# LOC100789053 – Pyruvate decarboxylase in Glycine max [A0A0R4J3M4]

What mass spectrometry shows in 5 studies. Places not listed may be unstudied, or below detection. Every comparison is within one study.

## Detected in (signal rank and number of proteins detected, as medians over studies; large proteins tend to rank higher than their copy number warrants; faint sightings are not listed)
- root [#750 of 5500 (1 study)]
- seed [#1900 of 3500 (1 study)]
- radicle [#1800 of 3100 (1 study)]
- leaf [#2900 of 7200 (1 study)]
- alternative protein food [#2500 of 4300 (1 study)]

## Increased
- flooding (2 days) vs non-flooded, in wild type — roots including hypocotyl of 4-day-old soybean seedlings, cultivar Enrei — 2.9x (n=3)
- flooding (2 days) vs non-flooded, in mutant line — roots including hypocotyl of 4-day-old soybean seedlings, flooding-tolerant mutant line — 3.3x (n=3)